**PC 18:2_20:1**

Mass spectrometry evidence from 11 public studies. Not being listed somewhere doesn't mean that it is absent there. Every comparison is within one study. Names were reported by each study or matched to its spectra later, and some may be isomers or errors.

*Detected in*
blood plasma (Homo sapiens) | 3 studies
Hep3B cells (Homo sapiens) | 2 studies
tongue (Homo sapiens) | 1 study
MCF-7 cells (Homo sapiens) | 1 study
T-47D cells (Homo sapiens) | 1 study
A549 cells (Homo sapiens) | 1 study
bone marrow-derived macrophages (Mus musculus) | 1 study
liver (Mus musculus) | 1 study
white adipose tissue (Myotis lucifugus) | 1 study

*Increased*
bone marrow-derived macrophages from male C57BL/6J mice; acetylated LDL preload vs untreated: 3.5x (n=4)
bone marrow-derived macrophages from male C57BL/6J mice; TLR3 ligand (48 h) vs untreated: 2.4x (n=4)
bone marrow-derived macrophages from male C57BL/6J mice; TLR4 ligand (48 h) vs untreated: 2.3x (n=4)
bone marrow-derived macrophages from male C57BL/6J mice; TLR3 ligand (48 h) vs no ligand, both preloaded with acetylated LDL: 1.6x (n=4)
bone marrow-derived macrophages from male C57BL/6J mice; TLR9 ligand (48 h) vs no ligand, both preloaded with acetylated LDL: 1.6x (n=4)
bone marrow-derived macrophages differentiated in culture from C57BL/6J mice; TLR3 ligand (24 h) vs untreated: 1.7x (n=4)
bone marrow-derived macrophages differentiated in culture from C57BL/6J mice; TLR3 ligand (48 h) vs untreated: 1.8x (n=4)
bone marrow-derived macrophages differentiated in culture from C57BL/6J mice; TLR4 ligand (48 h) vs untreated: 1.7x (n=4)
bone marrow-derived macrophages from C57BL/6J mice; TLR3 ligand (48 h) vs untreated: 2x (n=4)
bone marrow-derived macrophages from C57BL/6J mice; TLR4 ligand (48 h) vs untreated: 1.6x (n=4)
bone marrow-derived macrophages from C57BL/6J mice, wild-type; TLR3 ligand vs untreated: 1.5x (n=4)
liver of adult male mice; acute 1% CCl4 vs olive oil control: 1.5x (n=6)

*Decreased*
bone marrow-derived macrophages from C57BL/6J mice; TLR7 ligand (48 h) vs untreated: quantified only in WT untreated (n=4)